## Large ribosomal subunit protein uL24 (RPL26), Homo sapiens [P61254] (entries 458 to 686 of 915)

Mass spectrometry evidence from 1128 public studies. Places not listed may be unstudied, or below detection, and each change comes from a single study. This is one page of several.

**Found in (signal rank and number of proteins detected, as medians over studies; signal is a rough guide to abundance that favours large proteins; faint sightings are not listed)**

entorhinal cortex; #850 of 4800 (1 study)
synovial fibroblasts; #790 of 4100 (2 studies, 560 to 1000)
jejunal enterocytes; #980 of 6200 (1 study)
embryoid bodies; #1100 of 7200 (1 study)
cartilage chondrocytes; #700 of 3100 (1 study)
SK-BR-3 cells; #940 of 5700 (2 studies, 280 to 1600)
NB4 cells; #880 of 4900 (2 studies, 290 to 1500)
KARPAS-45 cells; #730 of 3400 (1 study)
EBC-1 cells; #1100 of 7100 (1 study)
HAP1 cells; #1100 of 7000 (7 studies, 170 to 2900)
fibroblastic foci; #660 of 2700 (1 study)
tumor interstitial fluid; #610 of 2200 (1 study)
cardiac organoids; #740 of 3400 (1 study)
KBM-7 cells; #1100 of 7500 (1 study)
liver; #890 of 4800 (17 studies, middle half 630 to 1000)
tumor; #1000 of 6200 (1 study)
TEX cells; #1100 of 6800 (1 study)
RERF-LC-KJ cells; #740 of 3300 (1 study)
gingiva; #490 of 1400 (1 study)
aortic smooth muscle cells; #940 of 5300 (1 study)
temporal cortex; #900 of 4800 (2 studies, 860 to 950)
UPMD2 cells; #740 of 3200 (1 study)
right atrium; #960 of 5200 (2 studies, 860 to 1000)
cancer-associated fibroblasts; #1100 of 6700 (2 studies, 790 to 1400)
bladder cancer cell lines; #920 of 4900 (1 study)
kidney stone; #270 of 400 (1 study)
OMM2.3 cells; #780 of 3300 (1 study)
HL-60 cells; #1000 of 5400 (5 studies, 380 to 2200)
ACH-3P cells; #700 of 2600 (1 study)
CD8+ T cell clones; #740 of 2800 (1 study)
cortex-derived Silk-Ovarioids; #330 of 580 (1 study)
OVCAR-8 cells; #1100 of 6300 (2 studies, 300 to 1900)
BT-20 cells; #1300 of 8100 (1 study)
sonicate fluid; #740 of 2700 (1 study)
skin tumor; #330 of 530 (1 study)
B cells; #760 of 2900 (3 studies, 400 to 880)
A-498 cells; #1000 of 5300 (2 studies, 960 to 1100)
pericytes (Homo sapiens with Severe acute respiratory syndrome coronavirus 2); #1100 of 6500 (1 study)
uterine fluid; #700 of 2400 (1 study)
adrenal gland; #1100 of 6300 (3 studies, 290 to 1400)
OCI cells; #770 of 2900 (1 study)
Caco-2 cells (Homo sapiens with Severe acute respiratory syndrome coronavirus 2); #1000 of 5100 (4 studies, 860 to 1400)
epithelium overlying fibroblastic foci; #720 of 2500 (1 study)
Calu-3 cells (Homo sapiens with Severe acute respiratory syndrome coronavirus 2); #1200 of 7400 (3 studies, 400 to 1600)
SK-N-SH cells (Homo sapiens with Severe acute respiratory syndrome coronavirus 2); #990 of 4600 (1 study)
SK-MEL-28 cells; #1200 of 7000 (2 studies, 140 to 2300)
AML blasts; #1100 of 5800 (2 studies, 500 to 1700)
craniopharyngioma; #880 of 3600 (1 study)
prostate; #1000 of 4700 (2 studies, 390 to 1600)
Tig120 fibroblasts; #870 of 3500 (1 study)
COR-L24 cells; #1400 of 8500 (1 study)
urothelial tumor cells; #910 of 3700 (1 study)
cortical organoids; #1000 of 4800 (3 studies)
2-cell embryo; #1200 of 6100 (1 study)
iPSC-derived midbrain dopaminergic neurons; #1200 of 6800 (2 studies, 110 to 2400)
pericytes (Homo sapiens with Human immunodeficiency virus 1 with Severe acute respiratory syndrome coronavirus 2); #1200 of 6500 (1 study)
soleus muscle; #910 of 3600 (1 study)
glioblastoma cells; #910 of 3600 (3 studies, 220 to 1000)
urothelial tumoroids; #940 of 3800 (1 study)
lung adenocarcinoma cells; #1200 of 5600 (3 studies, 210 to 3000)
Ewing sarcoma xenograft tumors (Homo sapiens with Mus musculus); #1100 of 5600 (1 study)
BeWo b30 cells; #980 of 4000 (1 study)
differentiated SH-SY5Y cells; #560 of 1300 (1 study)
exocrine pancreas; #1200 of 5800 (2 studies, 130 to 2200)
neural stem cell spheroids; #800 of 2600 (1 study)
internal thoracic artery endothelial cells; #860 of 3000 (1 study)
meningioma; #730 of 2100 (1 study)
breast; #1200 of 5900 (3 studies, 520 to 1700)
left atrium; #1200 of 5300 (1 study)
Caki-1 cells; #840 of 2800 (2 studies, 680 to 1000)
451Lu cells; #1000 of 4000 (1 study)
Caco-2 cells; #1100 of 4900 (6 studies, 490 to 2900)
MRC-5 cells (Homo sapiens with Simian adenovirus Y25 with Severe acute respiratory syndrome coronavirus 2); #1200 of 5900 (1 study)
MAST109 cells; #1500 of 8700 (1 study)
frontal cortex; #1100 of 4100 (3 studies, 890 to 1100)
acute myeloid leukemia cells; #1100 of 4300 (1 study)
dental pulp stem cells; #1100 of 4400 (1 study)
skeletal muscle; #840 of 2600 (10 studies, middle half 750 to 1100)
small airway; #860 of 2600 (1 study)
NCI-H929 cells; #1600 of 8500 (1 study)
SiHa cells; #640 of 1400 (1 study)
limbal epithelial stem cells; #1100 of 4100 (1 study)
tonsil; #1000 of 3600 (2 studies, 870 to 1200)
giant cell tumor of bone cells; #1400 of 7000 (1 study)
tear fluid; #950 of 3100 (4 studies, 920 to 1100)
HCC38 cells; #530 of 960 (1 study)
prefrontal cortex; #1600 of 8500 (1 study)
A673 cells; #1300 of 5900 (2 studies, 810 to 1900)
pancreatic duct-like organoids; #1200 of 5200 (2 studies, 510 to 2000)
lung; #1300 of 5900 (4 studies, 240 to 4200)
saliva; #600 of 1200 (1 study)
UM-UC-3 cells; #1100 of 4100 (2 studies, 270 to 2000)
endometrial organoids; #580 of 1100 (1 study)
SaOS-2 cells; #1500 of 7000 (1 study)
786-O cells; #590 of 1100 (2 studies, 130 to 1100)
dermal microvascular endothelial cells; #1500 of 6700 (2 studies, 170 to 2800)
meninges; #890 of 2400 (1 study)
substantia nigra; #1300 of 5000 (2 studies, 1000 to 1600)
jejunal mucosa; #1500 of 6400 (1 study)
AML cells; #1300 of 5200 (2 studies, 130 to 2500)
JJN-3 cells; #1700 of 8400 (1 study)
Mast97 cells; #1700 of 8700 (1 study)
glomerulus; #800 of 1800 (4 studies, 540 to 890)
kidney; #1100 of 3500 (2 studies, 380 to 1900)
ARPE-19 cells; #1600 of 6600 (2 studies, 1300 to 1800)
HD-MB03 cells; #1300 of 4300 (2 studies, 71 to 2500)
92-1 cells; #1000 of 2900 (1 study)
K029A cells; #1500 of 6300 (1 study)
urothelial cells; #1700 of 7500 (1 study)
B-ALL cells; #840 of 1800 (1 study)
urothelial cells (Homo sapiens with BK polyomavirus); #1700 of 7500 (1 study)
glioblastoma stem cells; #1200 of 3400 (1 study)
left ventricle; #1400 of 5000 (3 studies, 1000 to 1600)
renal proximal tubular epithelial cells (Homo sapiens with BK polyomavirus); #1700 of 7500 (1 study)
retina; #1300 of 4100 (2 studies, 1200 to 1300)
MDA-MB-231-LM2 cells; #1500 of 5600 (1 study)
olfactory bulb; #1200 of 3300 (1 study)
blood neutrophils; #1300 of 4000 (6 studies, 760 to 1400)
exocrine pancreas parenchyma; #1000 of 2500 (1 study)
medulloblastoma tumor; #1900 of 8300 (1 study)
ABC-1 cells; #1200 of 3300 (1 study)
ACHN cells; #1200 of 3400 (1 study)
osteoblasts; #1800 of 7100 (1 study)
OKF6/TERT1 cells; #1400 of 4100 (1 study)
renal proximal tubular epithelial cells; #1800 of 7500 (1 study)
prostate tumor xenograft; #820 of 1500 (1 study)
parietal cortex; #1300 of 3700 (1 study)
bronchoalveolar lavage fluid; #1400 of 4600 (1 study)
endometrium; #1400 of 4000 (1 study)
liver microtissues; #780 of 1300 (1 study)
Calu-3 cells; #1900 of 7400 (1 study)
ECRF24 cells; #1300 of 3300 (1 study)
stem cell-derived cardiomyocyte aggregates; #1400 of 4000 (1 study)
chorionic villi; #860 of 1500 (1 study)
Hs68 cells; #750 of 1200 (1 study)
thyroid; #970 of 1900 (2 studies, 610 to 1300)
alveoli; #830 of 1400 (1 study)
sperm; #1500 of 4500 (4 studies, 7 to 3300)
osteosarcoma cells; #2000 of 7100 (1 study)
UPMM3 cells; #1300 of 3200 (1 study)
temporal lobe; #1400 of 3800 (1 study)
medulloblastoma; #2100 of 7700 (2 studies, 1900 to 2300)
glioblastoma primary cells; #1400 of 3200 (1 study)
blood; #1400 of 3400 (1 study)
PANC-1 and stellate cell co-culture; #1100 of 2200 (1 study)
skeletal muscle fibers; #1300 of 2800 (2 studies, 1200 to 1500)
infrarenal aorta; #1200 of 2300 (1 study)
MRC-5 cells; #1700 of 4700 (2 studies, 1300 to 2200)
bone marrow leukemic blasts; #1200 of 2200 (1 study)
retinal pigment epithelium; #2200 of 7100 (1 study)
testis; #1200 of 2000 (1 study)
kidney tubulointerstitium; #2200 of 6800 (1 study)
oocytes; #1200 of 1900 (1 study)
HepAD38 cells; #1800 of 4400 (1 study)
trophoblast stem cells; #1800 of 4400 (1 study)
SGBS preadipocytes; #1400 of 2600 (1 study)
dorsolateral prefrontal cortex; #1500 of 2800 (1 study)
naive pluripotent stem cells; #1900 of 4300 (1 study)
RC-K8 cells; #2500 of 7800 (1 study)
heart left ventricle; #2400 of 6800 (2 studies, 1600 to 3100)
monocyte-derived mature dendritic cells (Homo sapiens with Human alphaherpesvirus 2); #1800 of 3900 (1 study)
hippocampus; #1900 of 4100 (2 studies, 1700 to 2100)
HFFF-TERT fibroblasts; #2500 of 6900 (2 studies, 1300 to 3700)
pancreatic tumor stroma; #1300 of 1900 (1 study)
HFFF-TERT fibroblasts (Homo sapiens with human cytomegalovirus); #2400 of 5800 (1 study)
iPSC-derived retinal pigment epithelium; #2800 of 7600 (1 study)
monocyte-derived mature dendritic cells (Homo sapiens with Human alphaherpesvirus 1); #2000 of 3900 (1 study)
white matter; #2400 of 5200 (2 studies, 1200 to 3500)
MCF7 and T47D cells; #2800 of 7400 (1 study)
Caki-2 cells; #1900 of 3300 (1 study)
skin mast cells; #1800 of 2900 (1 study)
motor cortex; #1900 of 3000 (1 study)
adipose tissue mast cells; #1900 of 3000 (1 study)
KMS-34 cells; #2400 of 4700 (1 study)
Flp-In T-REx 293 cells; #3200 of 8300 (1 study)
Huh7 cells (Homo sapiens with MERS coronavirus); #3000 of 6900 (1 study)
SCaBER cells; #2700 of 5400 (1 study)
pancreatic cancer cell lines; #2200 of 3500 (1 study)
urinary bladder; #2700 of 4600 (1 study)
iPSC-derived neural cells; #4000 of 8300 (1 study)
mammary xenograft tumor (Homo sapiens with Mus musculus); #4000 of 8100 (1 study)
iPSC-derived neuronal cells; #3900 of 7600 (1 study)
Burkitt lymphoma tumor; #3200 of 4900 (1 study)
1321N1 cells; #4900 of 11000 (1 study)
ovarian clear cell carcinoma cells; #3700 of 6100 (1 study)
LM2 cells; #4000 of 7100 (1 study)
OCI-Ly1 cells; #4600 of 7900 (1 study)
placenta barrier model; #4700 of 7000 (1 study)
SNU-C5 cells (Homo sapiens with Escherichia coli); #5400 of 9100 (1 study)
SNU-C5 cells; #5100 of 8000 (1 study)
1BR3-hTERT cells; #5000 of 7400 (1 study)

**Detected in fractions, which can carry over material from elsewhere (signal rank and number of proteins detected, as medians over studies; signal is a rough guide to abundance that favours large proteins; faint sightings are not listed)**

fibroblasts, ribosomes; #11 of 400 (1 study)
Huh7 cells, polysomes (Homo sapiens with Poliovirus); #19 of 990 (1 study)
Huh7 cells, polysomes; #19 of 990 (1 study)
Expi293F cells, ribosomes; #15 of 410 (1 study)
IMR-90 cells, insoluble fraction; #68 of 7300 (1 study)
HEK293T cells, microsomes; #83 of 6400 (1 study)
HEK293 cells, polysome fractions 11-20; #53 of 2300 (1 study)
engineered vascular tissue, ECM-enriched extract (guanidine); #100 of 7800 (1 study)
HEK293 cells, polysome fractions 9-10; #63 of 2900 (1 study)
Huh7 cells, polysomes (Homo sapiens with Dengue virus); #40 of 880 (1 study)
BLaER1 cells, chromatin; #96 of 4800 (1 study)
kidney organoids, cellular fraction; #90 of 4100 (1 study)
HEK293 cells, Sarkosyl-soluble fraction; #82 of 3300 (1 study)
3D bone model, culture medium; #83 of 2300 (1 study)
BEL-1 cells, cell surface; #87 of 2300 (1 study)
coronary artery endothelial cells, nucleus; #63 of 1200 (1 study)
L363 cells, cell surface; #110 of 3000 (1 study)
MM.1S cells, cell surface; #110 of 2900 (1 study)
NCI-H358 tumoroids, extracellular matrix extract; #100 of 2500 (1 study)
Huh7 cells, polysomes (Homo sapiens with Zika virus); #67 of 960 (1 study)
AMO-1 cells, cell surface; #110 of 2600 (3 studies, 99 to 240)
ARPE-19 cells, early endosomes; #110 of 2600 (1 study)
AC16 cells, extracellular vesicles; #100 of 2000 (1 study)
rhabdomyosarcoma cells, membranes; #150 of 4500 (1 study)
A549 cells, early endosomes (Homo sapiens with Influenza A virus); #200 of 7400 (1 study)
HEK293 cells, nucleoplasm; #140 of 3400 (1 study)
KOPN-8 cells, cell surface; #110 of 2100 (1 study)
SH-SY5Y cells, cell surface; #120 of 2300 (1 study)
UM-UC-3 cells, extracellular matrix; #63 of 650 (1 study)
ARH-77 cells, cell surface; #120 of 2500 (1 study)
virions (Zaire ebolavirus with Homo sapiens); #150 of 3300 (1 study)
BV-173 cells, cell surface; #140 of 2500 (1 study)
ARPE-19 cells, late endosomes; #140 of 2400 (1 study)
MDA-MB-231 cells, nucleus; #210 of 4600 (1 study)
induced pluripotent stem cells, mitochondria-enriched membranes; #180 of 3300 (1 study)
stomach, ultrafiltrate fraction (<10 kDa); #64 of 410 (1 study)
H1299 cells, nuclear inclusions; #190 of 3300 (1 study)
KE-37 cells, centrosomes; #180 of 3000 (1 study)